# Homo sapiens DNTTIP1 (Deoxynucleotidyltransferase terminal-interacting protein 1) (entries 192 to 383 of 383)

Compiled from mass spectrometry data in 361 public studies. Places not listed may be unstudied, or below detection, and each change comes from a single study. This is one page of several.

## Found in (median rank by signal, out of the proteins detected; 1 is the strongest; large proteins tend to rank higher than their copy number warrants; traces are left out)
  giant cell tumor of bone cells: rank 4300 of 7000 (1 study)
  A549 cells (Homo sapiens with Human adenovirus C serotype 5): rank 3800 of 5600 (1 study)
  Ishikawa cells: rank 4200 of 6800 (1 study)
  midbrain organoids: rank 4100 of 6300 (1 study)
  BE(2)-C cells: rank 4400 of 7400 (1 study)
  cultured cancer cells: rank 4700 of 8300 (1 study)
  RKO cells: rank 4400 of 7100 (2 studies)
  TT cells: rank 4700 of 8100 (1 study)
  Flp-In 293 cells: rank 4500 of 7700 (1 study)
  SK-MEL-2 cells: rank 4700 of 8000 (1 study)
  SKOV3-IP1 cells: rank 4100 of 6300 (1 study)
  cultured breast cell line: rank 4400 of 6900 (1 study)
  RS4;11 cells: rank 4000 of 5800 (1 study)
  MV4-11 cells: rank 4400 of 7000 (4 studies, 3700 to 4600)
  iPSC-derived neural cells: rank 4800 of 8300 (1 study)
  urothelial cells (Homo sapiens with BK polyomavirus): rank 4600 of 7500 (1 study)
  renal proximal tubular epithelial cells: rank 4600 of 7500 (1 study)
  iPSC-derived endothelial cells: rank 4300 of 6700 (1 study)
  LNCaP AI cells: rank 4300 of 6700 (1 study)
  HepG2 cells: rank 4800 of 8200 (7 studies, 2800 to 5800)
  DLD-1 cells: rank 5100 of 9300 (2 studies, 4500 to 5700)
  Calu-3 cells (Homo sapiens with Severe acute respiratory syndrome coronavirus 2): rank 4600 of 7400 (3 studies, 3900 to 4900)
  A549 cells (Homo sapiens with Influenza A virus): rank 5000 of 8800 (2 studies, 4400 to 5500)
  MDA-MB-468 cells: rank 4400 of 6700 (1 study)
  K029A cells: rank 4300 of 6600 (1 study)
  kidney endothelial cells: rank 4900 of 8500 (1 study)
  patient-derived tumoroids: rank 4400 of 6600 (1 study)
  A-498 cells: rank 4600 of 7400 (1 study)
  pancreatic neuroendocrine neoplasm: rank 4500 of 7000 (1 study)
  cancer-associated fibroblasts: rank 4300 of 6400 (1 study)
  QBI-293 cells: rank 4500 of 7000 (1 study)
  renal proximal tubular epithelial cells (Homo sapiens with BK polyomavirus): rank 4700 of 7500 (1 study)
  brain endothelial cells: rank 5000 of 8500 (1 study)
  HEK293 cells: rank 4800 of 7700 (11 studies, middle half 4000 to 5400)
  colon organoids: rank 4800 of 7500 (1 study)
  cerebral organoids: rank 4900 of 7800 (1 study)
  cholangiocytes: rank 4800 of 7500 (1 study)
  NB1 cells: rank 5100 of 8300 (2 studies, 4100 to 6000)
  GAMG cells: rank 4500 of 6600 (1 study)
  SK-MEL-28 cells: rank 5800 of 11000 (1 study)
  iPSC-derived cardiac cells: rank 4600 of 6800 (1 study)
  jejunal enteroids: rank 4600 of 6700 (1 study)
  lung endothelial cells: rank 5200 of 8500 (1 study)
  KBM-7 cells: rank 4900 of 7500 (1 study)
  embryoid bodies: rank 4800 of 7200 (1 study)
  iPSC-derived astrocytes (Homo sapiens with JC polyomavirus): rank 5000 of 7600 (1 study)
  melanoma cells: rank 4900 of 7400 (1 study)
  BT-549 cells: rank 4800 of 7000 (1 study)
  LS1034 cells: rank 5100 of 7900 (1 study)
  neural progenitor cells: rank 5000 of 7500 (2 studies, 4900 to 5100)
  K562 cells: rank 5000 of 7500 (7 studies, 4500 to 5200)
  aortic endothelial cells: rank 5400 of 8600 (1 study)
  induced pluripotent stem cells: rank 5100 of 7600 (4 studies, 3500 to 6000)
  hESC-derived organoids: rank 5000 of 7200 (1 study)
  foreskin fibroblasts: rank 5000 of 7200 (1 study)
  mesenchymal stem cells: rank 5200 of 7500 (1 study)
  cardiac endothelial cells: rank 5500 of 8400 (1 study)
  liver endothelial cells: rank 5500 of 8400 (1 study)
  iPSC-derived neuronal cells: rank 5300 of 7600 (1 study)
  SW1463 cells: rank 5600 of 8600 (1 study)
  HEK293 Flp-In cells: rank 5600 of 8400 (1 study)
  iPSC-derived macrophages: rank 5800 of 9100 (1 study)
  A549 cells: rank 5700 of 8700 (4 studies, 3100 to 6100)
  Flp-In T-REx 293 cells: rank 5700 of 8300 (1 study)
  blood outgrowth endothelial cells: rank 5700 of 8300 (1 study)
  endothelial colony forming cells: rank 5700 of 8300 (1 study)
  head and neck squamous cell carcinoma tumor: rank 6100 of 9200 (1 study)
  T-REx-293 cells: rank 6200 of 8900 (1 study)
  LS180 cells: rank 7100 of 11000 (1 study)

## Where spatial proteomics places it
  nucleus: NCI-H1568 cells, NCI-H1975 cells, NCI-H2009 cells, NCI-H727 cells, U2OS cells, HEK293 cells
  chromatin: U2OS cells, CFBE41o- cells, A549 cells
  high-density nucleosol, including ribosome: HCC827 cells, MCF7 cells, NCI-H322 cells, U251 cells

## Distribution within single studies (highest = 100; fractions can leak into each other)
  upper aerodigestive tract cancer cell lines 100, esophagus cancer cell lines 76, pancreas cancer cell lines 73, urinary tract cancer cells 70, down to large intestine cancer cell lines 44
  MCF7 cells 100, LCC2 cells 86, SK-BR-3 cells 86, HCC70 cells 75, down to HCC1187 cells 35
  MCF7 cells 100, HCC1419 cells 80, HCC1143 cells 78, MDA-MB-157 cells 76, down to CAL-51 cells 56
  SUM185PE cells 100, HCC1937 cells 61, MDA-MB-231 cells 58, BT-549 cells 56, down to MDA-MB-468 cells 39
  HT-29 cells 100, induced pluripotent stem cells 80, RKO cells 52
  ME-1 cells 100, Kasumi-1 cells 100, NB4 cells 84, OCI-AML2 cells 78, down to HL-60 cells 36
  KYSE-270 cells 100, SU.86.86 cells 74, COR-L24 cells 57, TT cells 34
  CAL-33 cells 100, Jurkat cells 53, HEK293T cells 34, SK-N-AS cells 34
  U2OS cells 100, HCT116 cells 71, RPE1 cells 64, HEK293T cells 47
  PH5CH hepatocytes 100, HLE cells 80, HLF cells 76, Huh7 cells 68, down to PLC/PRF/5 cells 13
  NCI-H2030 cells 100, A431 cells 77, MCF7 cells 73, SK-MEL-147 cells 71, down to K562 cells 28
  AsPC-1 cells 100, PANC-1 cells 52, SW1990 cells 27, Panc 10.05 cells 24, down to MIA PaCa-2 cells 14
  PH5CH-LTm cells 100, PH5CH cells 92, PH5CM-LTb1 cells 90, HLE cells 74, down to PLC/PRF/5 cells 12
  fractions of neural stem cells: nucleus 100, whole 22, cytosol 17

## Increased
  human A549-ACE2 cells | DZNep vs vehicle, SARS-CoV-2 infected | quantified only in SARS-CoV-2 DZNep (n=4)
  laser-microdissected epithelial cells from human fallopian tube lesions and high-grade serous carcinoma | invasive carcinoma vs FOXJ1-negative epithelium | 1.6× (n=6)
  human Flp-In T-REx HEK293 cells inducibly expressing V5-FLAG-tagged GCase or empty vector | E326K GCase overexpression vs empty vector | 1.3× (n=2)
  human HEK293T cells | HBO1 overexpression vs empty vector | quantified only in HBO1 overexpression (n=3)
  human HEK293T cells | chronic heat stress 39 °C for 1 day vs 37 °C, wild type | 1.9× (n=3)
  day-12 induced neurons derived from human H9 embryonic stem cells | FAM134A/B/C, TEX264 and CCPG1 quintuple knockout vs wild type | 1.7× (n=3)
  day-12 induced neurons derived from human H9 embryonic stem cells | CCPG1 loss added to FAM134A/B/C and TEX264 quadruple knockout (quintuple vs quadruple knockout) | 1.4× (n=3)
  human Ff-I01 iPSCs differentiated into hepatocyte-like cells in 2D culture | day 7 of differentiation vs day 0 iPSCs | 1.4× (n=3)
  human Ff-I01 iPSCs differentiated into hepatocyte-like cells in 2D culture | day 11 of differentiation vs day 0 iPSCs | 1.7× (n=3)
  human Ff-I01 iPSCs differentiated into hepatocyte-like cells in 2D culture | day 13 of differentiation vs day 0 iPSCs | 1.7× (n=3)
  human K029A melanoma cells | chronic BRAF-inhibitor resistant vs parental, both DMSO-treated | 1.6× (n=3)
  immortalized human KM155C25 skeletal muscle satellite cells | differentiation day 1 (24 h) vs proliferating myoblasts (day -1) | 1.4× (n=3)
  immortalized human KM155C25 skeletal muscle satellite cells | differentiation day 2 (48 h) vs proliferating myoblasts (day -1) | 1.6× (n=3)
  immortalized human KM155C25 skeletal muscle satellite cells | differentiation day 3 (72 h) vs proliferating myoblasts (day -1) | 1.4× (n=3)
  human LM3 hepatocellular carcinoma cells | MALAT1 knockdown vs negative control | quantified only in MALAT1 knockdown (n=3)
  human LX2 hepatic stellate cells | A-83-01 vs no inhibitor, both with TGFb | 1.6× (n=3)
  human MCF7 breast cancer cells | long-term estrogen-deprived (LTED) vs parental, both serum-starved and unstimulated | 1.6× (n=3)
  human MCF7 breast cancer cells | long-term estrogen-deprived (LTED) cells in their own estrogen-free medium vs parental cells in normal medium | 1.6× (n=3)
  human MCF7 breast cancer cells | long-term estrogen deprivation vs parental regular medium | 1.5× (n=3)
  human NCI-H1944 lung adenocarcinoma cells | IFN-γ (24 h) vs no IFN-γ, both with negative control siRNA | 1.4× (n=3)
  human NCI-H1944 lung adenocarcinoma cells | IFN-γ (24 h) vs no IFN-γ, both with PTP4A1 siRNA | 1.4× (n=3)
  hSYN1::dTomato-positive cells FACS-sorted from telencephalic organoids grown from human H9 dual reporter stem cells | day 120 vs day 40 in hSYN1::dTomato+ neurons | 1.4× (n=3)
  human SH-SY5Y neuroblastoma cells | differentiated vs undifferentiated, wild type | 1.9× (n=3)
  human SK-HEP-1 hepatocellular carcinoma cells | 3D culture vs 2D culture | 1.7× (n=4)
  human THP-1 cells | Semliki Forest virus infection vs mock | 1.5× (n=4)
  human UM-Chor1 chordoma cells expressing Cas9 | TBXT-inhibiting DARPin D4 vs control DARPin E3_5, both with non-targeting sgRNA | 1.9× (n=3)
  human UM-Chor1 chordoma cells expressing Cas9 | TBXT-inhibiting DARPin D4 vs control DARPin E3_5, both with IGFBP3 knockout | 1.6× (n=3)

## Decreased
  human 22Rv1 prostate cancer cells vs human RWPE-1 benign prostate epithelial cells | 22Rv1 prostate cancer cells vs benign RWPE-1 cells, both in MEM | 2.4× (n=3)
  human A375 melanoma cells | CR-1-31-B (10 nM, 36 h) vs DMSO | 2× (n=4)
  BRAF-inhibitor-resistant human A375R melanoma cells selected with PLX4032 | CR-1-31-B (10 nM, 36 h) vs DMSO | 1.8× (n=4)
  adrenal gland tissue from children | adrenocortical tumour vs normal adrenal tissue | 1.7× (n=32)
  human ASC/TERT1 adipose-derived mesenchymal stem cells carrying an empty vector | osteogenic induction for 14 days vs growth medium (day 0), mock control cells | 1.7× (n=3)
  primary B cells isolated from human peripheral blood and cultured | EBV infection (2 days) vs uninfected | 1.4× (n=3)
  primary B cells isolated from human peripheral blood and cultured | EBV infection (4 days) vs uninfected | 1.7× (n=3)
  primary B cells isolated from human peripheral blood and cultured | EBV infection (7 days) vs uninfected | 1.4× (n=3)
  primary B cells isolated from human peripheral blood and cultured | EBV infection (14 days) vs uninfected | 1.3× (n=3)
  human Calu-3 cells | SARS-CoV-2 infection (24 h) vs mock | 1.4× (n=3)
  human neural stem cells differentiated in culture for 14 days vs human neural stem cells in culture | 14 days of differentiation (PBS) vs undifferentiated | 1.8× (n=3)
  human HCC827 lung adenocarcinoma cells | gefitinib-resistant HCC827/GR vs parental HCC827 | 3.5× (n=3)
  human HEK293 cells | BI03058451 (1 µM, 24 h) vs DMSO | 1.3× (n=3)
  human HEK293 cells | COX6B1 knockout vs wild type | 1.7× (n=3)
  human HEK293T cells | MARCHF6 knockout vs non-targeting control | 1.8× (n=3)
  human HMC3 microglial cells | narciclasine (24 h) vs DMSO | 1.6× (n=3)
  proliferative early-passage human IMR90 lung fibroblasts | Inflachromene (5 days) vs untreated | 1.8× (n=3)
  H9 human embryonic stem cells differentiating into induced neurons by NGN2 induction | day 1 vs day 0 of neuronal differentiation | 1.5× (n=2)
  H9 human embryonic stem cells differentiating into induced neurons by NGN2 induction | day 2 vs day 0 of neuronal differentiation | 1.5× (n=2)
  H9 human embryonic stem cells differentiating into induced neurons by NGN2 induction | day 4 vs day 0 of neuronal differentiation | 1.4× (n=2)
  H9 human embryonic stem cells differentiating into induced neurons by NGN2 induction | day 6 vs day 0 of neuronal differentiation | 1.4× (n=2); this study has 3 more such comparisons
  human iPSC-derived cells carrying doxycycline-inducible NGN2, cultured feeder-free | day 7 of neuronal induction vs undifferentiated iPSCs | quantified only in iPSC (n=3)
  laser-microdissected inner epidermis (excluding stratum corneum) of human skin biopsies | lesional psoriasis skin vs healthy control skin | 1.9× (n=8)
  human KOLF2.1J iPSCs differentiated into neurons in culture | day 7 of neuronal differentiation vs undifferentiated iPSCs | 1.8× (n=5)
  human KOLF2.1J iPSCs differentiated into neurons in culture | day 10 of neuronal differentiation vs undifferentiated iPSCs | 4.9× (n=5)
  human jejunal enteroids derived from adult stem cells | basal-out suspension culture vs Matrigel culture, both in differentiation medium for 6 days | 2.8× (n=4)
  human jejunal enteroids derived from adult stem cells | apical-out suspension culture vs Matrigel culture, both in differentiation medium for 6 days | 5.9× (n=4)
  human LNCaP prostate cancer cells vs human RWPE-1 benign prostate epithelial cells | LNCaP prostate cancer cells vs benign RWPE-1 cells, both in MEM | 2.3× (n=3)
  human MDA-MB-231 breast cancer cells | palbociclib (7 days) vs DMSO, in serum-containing medium | 1.7× (n=2)
  human MDA-MB-231 breast cancer cells | palbociclib (7 days) vs DMSO, serum-free medium for the last 24 h | 1.7× (n=3)
  human OCI-Ly8 diffuse large B cell lymphoma cells | DOT1L inhibitor plus EZH2 inhibitor vs DMSO | 1.7× (n=4)
  human OE33 oesophageal adenocarcinoma cells | radioresistant OE33R vs parental radiosensitive OE33P | 1.6× (n=4)
  human PC-3 prostate cancer cells | long-term zinc treatment vs untreated | 1.8× (n=3)
  human ReNcell neural stem cells differentiated into neurons | day 8 vs day 0 of neuronal induction, 2D culture | 1.5× (n=2)
  human ReNcell neural stem cells differentiated into neurons | day 18 vs day 0 of neuronal induction, 2D culture | 1.6× (n=2)
  human ReNcell neural stem cells differentiated into neurons | day 3 vs day 0 of neuronal induction, 3D culture | 1.4× (n=2)
  human ReNcell neural stem cells differentiated into neurons | day 8 vs day 0 of neuronal induction, 3D culture | 1.5× (n=2)
  human RPE1 cells arrested in G1 with palbociclib | palbociclib alone (enlarged) vs palbociclib plus Torin1 for 6 days | 1.5× (n=3)
  in vitro differentiated human SGBS adipocytes | rosiglitazone vs DMSO (8 days) | 1.6× (n=3)
  in vitro differentiated human SGBS adipocytes | 10 µM TBBPA vs DMSO (8 days) | 2× (n=4)
  in vitro differentiated human SGBS adipocytes | 10 µM TCBPS vs DMSO (8 days) | 1.6× (n=4)
  PMA-differentiated human THP-1 macrophages vs human THP-1 cells | PMA-differentiated M0 macrophages vs undifferentiated THP-1 monocytes | 1.5× (n=3)
  tissue-engineered human veins | reconditioning with whole blood vs decellularized | 1.3× (n=15)

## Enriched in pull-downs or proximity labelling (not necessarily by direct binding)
  co-immunoprecipitations from human A549-ACE2 cells | anti-SND1 pull-down vs IgG, uninfected cells | 3.1× (n=2)
  co-immunoprecipitations from human A549-ACE2 cells | anti-SND1 pull-down vs IgG, SARS-CoV-2 infected cells | 4× (n=2)
  StcE E447D mucin pull-downs from human Capan-2 pancreatic cancer cell lysate vs human Capan-2 pancreatic cancer cell lysate | StcE E447D pull-down vs unenriched lysate | 14× (n=3)
  anti-EZH1 pull-downs from human fibroblasts vs anti-IgG pull-downs from human fibroblasts | EZH1 pull-down vs IgG control, quiescent cells | quantified only in Quiescent EZH1 (n=3)
  BioID streptavidin pull-downs of BirA*-GR from human Flp-In T-REx 293 cells vs streptavidin pull-downs of BirA* control from human Flp-In T-REx 293 cells | BirA*-GR pull-down vs BirA* alone, both with dexamethasone | quantified only in GR Dex (n=2)
  anti-FLAG pull-downs from human HAP1 cells | HDAC1-FLAG pull-down vs control pull-down | 2000× (n=3)
  anti-FLAG pull-downs from human HEK293 cells stably expressing FLAG-HA-EPOP vs anti-FLAG pull-downs from human HEK293 cells stably expressing FLAG-HA-GFP | EPOP L40A pull-down vs GFP alone | quantified only in EPOP L40A (n=4)
  anti-FLAG/STREP affinity purifications from human HEK293T cells | FLAG-STREP-Elongin-C/MYC-Elongin-B pull-down vs FLAG-STREP empty vector pull-down | quantified only in Elongin-C bait (n=3)
  RNA-binding protein pull-downs from human Jurkat T cells co-incubated with EVs from RBE cells | EV RNA-tagged pull-down vs control, 1 h co-incubation | 3.3× (n=3)
  RNA-binding protein pull-downs from human Jurkat T cells co-incubated with EVs from RBE cells | EV RNA-tagged pull-down vs control, 3 h co-incubation | 4.1× (n=3)
  DNA-bait pull-downs from extracts of human acute leukemia cells | wild-type consensus motif bait vs mutated consensus motif bait | 37× (n=4)
  streptavidin pull-downs of biotinylated proteins from human MRC-5/hTERT lung fibroblasts expressing TurboID fusions | IRF9-TurboID vs TurboID-GFP, both with IFN-α2 for 20 min | quantified only in IRF9 20 min (n=3)
  anti-IgG, anti-CXXC1 and anti-SETD1 immunoprecipitations from human multiple myeloma cells | CXXC1 pull-down vs IgG control | quantified only in CXXC1 IP (n=4)
  neutravidin pull-downs of biotinylated proteins from human NB4 cells expressing BirA ligase | C/EBPα p42-BirA vs BirA alone | 16× (n=8)
  neutravidin pull-downs of biotinylated proteins from human NB4 cells expressing BirA ligase | C/EBPα p30-BirA vs BirA alone | 9.1× (n=4)
  human NCI-H69 small cell lung cancer cells | EZH2 ProtA-TurboID vs IgG control, after DMSO | 2.2× (n=3)
  streptavidin pull-downs from human U2OS Flp-In T-REx cells expressing TurboID fusions, induced with tetracycline for 24 h | TurboID-Δ133p53α pull-down vs TurboID alone | 2.8× (n=3)
  streptavidin pull-downs from human U2OS Flp-In T-REx cells expressing TurboID fusions, induced with tetracycline for 24 h | TurboID-Δ133p53β pull-down vs TurboID alone | 3.2× (n=3)
  RIME chromatin pull-downs from human VCaP cells | SUMO2/3 pull-down vs IgG control pull-down, vehicle-treated | quantified only in SUMO DMSO vehicle (n=3)
  RIME chromatin pull-downs from human VCaP cells | AR pull-down vs normal rabbit serum control pull-down, both with DHT for 2 h | quantified only in AR DMSO DHT (n=3)

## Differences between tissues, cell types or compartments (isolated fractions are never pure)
  Homo sapiens | cancer-associated fibroblasts vs cancer cell lines | 1.8× lower (n=3)
  Homo sapiens CD4+ T cells | nucleus vs cytosol, resting cells | 6.1× higher (n=3)
  Homo sapiens HEK293F cells | nuclear fraction vs cytoplasmic fraction | quantified only in nucleus input (n=4)
  Homo sapiens | HepG2 cells vs PH5CH hepatocytes | 2.1× lower (n=3)
  human neural stem cells | nucleus vs whole cell input | 3.9× higher (n=4)
  human neural stem cells | nucleus vs cytosol | 5.1× higher (n=4)
  Homo sapiens | RKO cells vs iPSCs | 1.5× lower (n=3)

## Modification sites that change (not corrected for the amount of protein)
  S161 phosphorylation (Q9H147): human BL-2 Burkitt lymphoma cells | 30 min anti-IgM stimulation vs unstimulated, both with DMSO solvent | 2.1× lower (n=2)
  S161 phosphorylation (Q9H147): human cardiac myocytes (HCM) in culture | 10% serum (10 min) vs untreated | 2× lower (n=4)
  S161 phosphorylation (Q9H147): human OVCAR5 ovarian cancer cells | cisplatin for 24 h vs untreated, V5 control cells | 5.6× higher (n=4)
  S161 phosphorylation (Q9H147): human retinal pigment epithelial cells | USP7 inhibitor (2 h) vs untreated | 1.5× lower (n=3)
  S161 phosphorylation (Q9H147): human retinal pigment epithelial cells | USP7 inhibitor (4 h) vs untreated | 1.5× lower (n=2)
  S161 phosphorylation (Q9H147): differentiated human SGBS adipocytes at day 12 | 2 µM rosiglitazone vs solvent control | 2.7× lower (n=4)
  S161 phosphorylation (Q9H147): differentiated human SGBS adipocytes at day 12 vs human SGBS preadipocytes | differentiated adipocytes (solvent) vs preadipocytes | 1.9× higher (n=4)
  S161 phosphorylation (Q9H147): human pluripotent stem cells differentiating into cerebral organoids | 4 days vs 0 min of differentiation | 1.7× lower (n=4)
  S161 phosphorylation (Q9H147): CMAS knockout THP-1 macrophages stimulated with LPS | lipid-tethered Siglec-9 glycopolypeptide vs vehicle, both with LPS for 5 min | 1.5× lower (n=3)